Title: TTC38 Tetratricopeptide repeat protein 38, Sus scrofa [A0A287AH70]

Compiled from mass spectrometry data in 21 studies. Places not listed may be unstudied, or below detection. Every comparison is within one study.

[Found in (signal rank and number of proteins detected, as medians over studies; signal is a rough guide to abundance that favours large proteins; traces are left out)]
  pituitary gland: no. 990 of 6400 (1 study)
  stomach pylorus: no. 700 of 3000 (1 study)
  ileum: no. 770 of 3300 (1 study)
  liver: no. 870 of 3700 (2 studies, 430 to 1300)
  kidney: no. 910 of 3300 (1 study)
  caudate nucleus: no. 1200 of 5100 (1 study)
  endometrium: no. 1300 of 5100 (1 study)
  jejunum: no. 1100 of 3500 (1 study)
  stomach fundus: no. 1000 of 2400 (1 study)
  duodenum: no. 1300 of 3500 (1 study)
  lung: no. 1500 of 4600 (1 study)
  distal colon: no. 1400 of 3200 (1 study)
  pancreas: no. 2000 of 6500 (2 studies, 1700 to 2300)
  fermented sausage (Sus scrofa with Lactococcus lactis): no. 1200 of 1900 (1 study)
  right ventricle: no. 2000 of 5000 (1 study)
  left atrium: no. 2200 of 5200 (1 study)
  left ventricle: no. 2200 of 5000 (1 study)
  lung: no. 2000 of 4200 (2 studies, 1600 to 2400)
  pancreatic ductal organoids: no. 3000 of 8300 (1 study)
  peripheral blood mononuclear cells: no. 1800 of 2800 (1 study)
  right atrium: no. 2500 of 5200 (1 study)
  proximal colon: no. 2000 of 3500 (1 study)
  heart left ventricle: no. 2100 of 3500 (1 study)
  lung lower lobe: no. 2000 of 3200 (1 study)
  lung upper lobe: no. 2000 of 2900 (1 study)
  cerebral cortex: no. 2500 of 4600 (1 study)
  anterior pituitary cells: no. 4100 of 6400 (1 study)

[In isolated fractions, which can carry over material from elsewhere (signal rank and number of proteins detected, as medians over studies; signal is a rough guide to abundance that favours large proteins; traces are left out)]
  seminal plasma, extracellular vesicles: no. 530 of 1800 (1 study)

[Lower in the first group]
  jejunum of 7-day-old piglets; PEDV infection vs uninfected control: 1.6x (n=7)